== 7-Methylguanine ==

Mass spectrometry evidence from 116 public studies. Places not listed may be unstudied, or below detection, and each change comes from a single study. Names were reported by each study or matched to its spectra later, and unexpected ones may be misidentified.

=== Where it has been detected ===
- blood plasma (Homo sapiens) [19 studies]
- blood serum (Mus musculus) [10 studies]
- urine (Homo sapiens) [9 studies]
- blood serum (Homo sapiens) [8 studies]
- feces (Homo sapiens) [7 studies]
- blood plasma (Mus musculus) [7 studies]
- cecal contents (Mus musculus) [6 studies]
- feces (Mus musculus) [5 studies]
- heart (Mus musculus) [4 studies]
- feces (microbial community with Homo sapiens) [3 studies]
- skeletal muscle (Bos taurus) [2 studies]
- cerebrospinal fluid (Homo sapiens) [2 studies]
- brain (Mus musculus) [2 studies]
- small intestine contents (Mus musculus) [2 studies]
- cecum (Mus musculus) [2 studies]
- colon contents (Mus musculus) [2 studies]
- hippocampus (Mus musculus) [2 studies]
- hippocampus (Rattus norvegicus) [2 studies]
- blood plasma (Rattus norvegicus) [2 studies]
- whole animal (Caenorhabditis elegans) [1 study]
- duodenum (Canis lupus familiaris) [1 study]
- ileum (Canis lupus familiaris) [1 study]
- colon (Canis lupus familiaris) [1 study]
- rectum (Canis lupus familiaris) [1 study]
- MDCK cells (Canis lupus familiaris) [1 study]
- head (Drosophila melanogaster) [1 study]
- cultured cells (Eggerthella lenta) [1 study]
- fruit (Eriobotrya japonica) [1 study]
- cultured cells (Fusobacterium nucleatum) [1 study]
- A549 cells (Homo sapiens) [1 study]
- blood serum (Homo sapiens with Plasmodium falciparum) [1 study]
- liver (Homo sapiens) [1 study]
- thyroid (Homo sapiens) [1 study]
- fallopian tube epithelial cells (Homo sapiens) [1 study]
- ovarian cancer cells (Homo sapiens) [1 study]
- A549 cells (Homo sapiens with Rickettsia parkeri) [1 study]
- esophagus (Homo sapiens) [1 study]
- vitreous humor (Homo sapiens) [1 study]
- IMR-90 cells (Homo sapiens) [1 study]
- clear cell renal cell carcinoma (Homo sapiens) [1 study]
- kidney (Homo sapiens) [1 study]
- pupa (Megachile rotundata) [1 study]
- gut (Mus musculus) [1 study]
- feces (Mus musculus with Bacteroides acidifaciens) [1 study]
- feces (Mus musculus with Clostridia) [1 study]
- feces (Mus musculus with Escherichia coli) [1 study]
- cecal contents (Mus musculus with Clostridioides difficile) [1 study]
- lung (Mus musculus) [1 study]
- cecal contents (Mus musculus with Clostridium sporogenes) [1 study]
- feces (Mus musculus with Clostridium sporogenes) [1 study]
- urine (Mus musculus) [1 study]
- blood plasma (Mus musculus with Plasmodium chabaudi) [1 study]
- cecum (Mus musculus with Escherichia coli) [1 study]
- tumor-infiltrating neutrophils (Mus musculus) [1 study]
- cecum (Mus musculus with microbial community) [1 study]
- heart ventricle (Mus musculus) [1 study]
- skeletal muscle (Mus musculus) [1 study]
- subcutaneous adipose tissue (Mus musculus) [1 study]
- mesenchymal stem cells (Mus musculus) [1 study]
- cecal contents (Mus musculus with Eggerthella lenta) [1 study]
- large intestine contents (Mus musculus) [1 study]
- large intestine contents (Mus musculus with Eggerthella lenta) [1 study]
- small intestine contents (Mus musculus with Eggerthella lenta) [1 study]
- cultured kidney cells (Mus musculus) [1 study]
- colon mucosa (Mus musculus) [1 study]
- cortex (Mus musculus) [1 study]
- stomach contents (Mus musculus) [1 study]
- proximal small intestine contents (Mus musculus) [1 study]
- mid small intestine contents (Mus musculus) [1 study]
- distal small intestine contents (Mus musculus) [1 study]
- kidney (Mus musculus) [1 study]
- cerebral cortex (Mus musculus) [1 study]
- gastrocnemius muscle (Mus musculus) [1 study]
- CD4+ T cells (Mus musculus) [1 study]
- portal vein plasma (Mus musculus) [1 study]
- small cell lung cancer cells (Mus musculus) [1 study]
- rumen fluid (Ovis aries) [1 study]
- fruit (Phoenix dactylifera) [1 study]
- right ventricle (Rattus norvegicus) [1 study]
- cortex (Rattus norvegicus) [1 study]
- hypothalamus (Rattus norvegicus) [1 study]
- gastrocnemius muscle (Rattus norvegicus) [1 study]
- skeletal muscle (vastus lateralis) (Rattus norvegicus) [1 study]
- heart (Rattus norvegicus) [1 study]
- kidney (Rattus norvegicus) [1 study]
- adrenal gland (Rattus norvegicus) [1 study]
- colon (Rattus norvegicus) [1 study]
- spleen (Rattus norvegicus) [1 study]
- ovary (Rattus norvegicus) [1 study]
- lung (Rattus norvegicus) [1 study]
- small intestine (Rattus norvegicus) [1 study]
- liver (Rattus norvegicus) [1 study]
- brown adipose tissue (Rattus norvegicus) [1 study]
- white adipose tissue (Rattus norvegicus) [1 study]
- vena cava (Rattus norvegicus) [1 study]
- cerebrospinal fluid (Rattus norvegicus) [1 study]
- blood serum (Rattus norvegicus) [1 study]
- cultured cells (Trypanosoma brucei brucei) [1 study]
- tadpole (Xenopus tropicalis) [1 study]
- tail (Xenopus tropicalis) [1 study]
- whole tadpole (Xenopus tropicalis) [1 study]
- gut (microbial community with Mus musculus) [1 study]
- small intestine contents (microbial community with Mus musculus) [1 study]
- cecal contents (microbial community with Mus musculus) [1 study]
- feces (microbial community with Mus musculus) [1 study]
- feces (microbial community with Canis lupus familiaris) [1 study]

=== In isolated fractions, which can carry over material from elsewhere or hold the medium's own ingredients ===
- mesenchymal stem cells, cytosol (Mus musculus) [1 study]
- mesenchymal stem cells, mitochondria (Mus musculus) [1 study]
- cultured cells, culture medium (Veillonella parvula) [1 study]

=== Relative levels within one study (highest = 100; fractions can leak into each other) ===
- Canis lupus familiaris: colon 100, rectum 75, ileum 30, duodenum 18

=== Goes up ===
- human A549 lung adenocarcinoma cells | amlodipine vs DMSO vehicle | 4.6x (n=12)
- blood plasma of adult intensive care unit patients | septic shock with gram-negative bloodstream infection vs ICU controls | 1.6x (n=21)
- cecal contents of C57BL/6 mice | DSS colitis (1.5% DSS for 5 days) vs control | 2.2x (n=5)
- caecal contents of adult male conventional C57BL/6J mice | restraint stress (collected immediately) vs naive | 2x (n=7)
- luminal contents of the cecum of C57BL/6 mice | amoxicillin vs vehicle | 2.9x (n=6)
- cecal contents of BALB/c mice colonized with a 14-member synthetic human gut microbiota | fiber-rich vs fiber-free diet, both colonized with 14SM | 1.5x (n=4)
- cecal contents of BALB/c mice colonized with a 14-member synthetic human gut microbiota vs cecal contents of germ-free BALB/c mice | 14SM colonization vs germ-free, both on fiber-rich diet | 1.5x (n=4)
- luminal contents of the colon of C57BL/6 mice | amoxicillin vs vehicle | 3.3x (n=5)
- anaerobic liquid cultures of Fusobacterium nucleatum (cells and medium) | 48 h vs 6 h of growth in Mega medium | 1.6x (n=3)
- feces of infants and young children | age 2 months vs birth | 1.8x (n=40)
- feces of infants and young children | age 6 months vs birth | 1.7x (n=40)
- gastrocnemius muscle of young (8-week-old) male mice | KPC tumor-bearing vs saline control, young mice | 2.3x (n=5)
- human HCT-116 colorectal cancer cells | paclitaxel (24 h) vs untreated | 4.3x (n=4)
- hearts of aged (24-month-old) male C57BL/6J mice | LPS (1 mg/kg, 18 h) vs sham control | 5.2x (n=5)
- hearts of young adult (10-week-old) male C57BL/6J mice | LPS (3 mg/kg, 18 h) vs sham control | 4.3x (n=6)
- whole pupae of the alfalfa leafcutting bee Megachile rotundata | melanized pupae vs red-eye pupae | 2x (n=20)
- right ventricular free wall of adult male rats | monocrotaline with vehicle vs control | 2.2x (n=10)
- small cell lung cancer cells derived from Rb1/Trp53 floxed (RP) mouse tumours | ASCL1-high neuroendocrine floaters vs ASCL1-low non-neuroendocrine stickers | 18x (n=10)

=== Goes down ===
- serum of adult male Wistar rats | fluoxetine vs saline in group-housed rats | 3.6x (n=8)
- cecal content of cefoperazone-treated adult C57BL/6 mice | 30 h after C. difficile challenge vs before challenge | 4.9x (n=7)
- cecal contents of male 129S6 mice fed a high-fat diet vs cecal contents of male C57BL/6J mice fed a high-fat diet | 129S6 vs C57BL/6J | 4.6x (n=6)
- feces of germ-free C57BL/6 mice | Escherichia coli colonization vs germ-free | 2.5x (n=3)
- feces of adult male C57BL/6 mice | specific pathogen free microbiota vs germ-free | 3.1x (n=6)
- hearts of young adult (10-week-old) male C57BL/6J mice | TB-peptide after LPS vs LPS alone (3 mg/kg LPS, 18 h) | 3.9x (n=6)
- canine MDCK kidney cells | Exoc5 knockdown vs control | 2.3x (n=6)
- bone marrow mesenchymal stem cells from mouse, commercially obtained, cultured | hypoxia vs normoxia | 1.5x (n=4)
- cytosolic fraction of mouse bone marrow mesenchymal stem cells, cultured | hypoxia vs normoxia | 2.9x (n=4)
- mitochondrial fraction of mouse bone marrow mesenchymal stem cells, cultured | hypoxia vs normoxia | 1.6x (n=4)
- right ventricular free wall of adult male rats | SC144 vs vehicle, both in monocrotaline rats | 1.6x (n=10)

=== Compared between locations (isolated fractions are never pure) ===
- intestinal contents of healthy adult dogs | colon vs ileum | 6.4x higher (n=6)
- Mus musculus | portal vein vs cardiac plasma, C57BL/6J mice | 2.1x lower (n=6)
- Mus musculus | portal vein vs cardiac plasma, 129S1 mice | 2.1x lower (n=6)
- Mus musculus | portal vein vs cardiac plasma, 129S6 mice | 2.2x lower (n=6)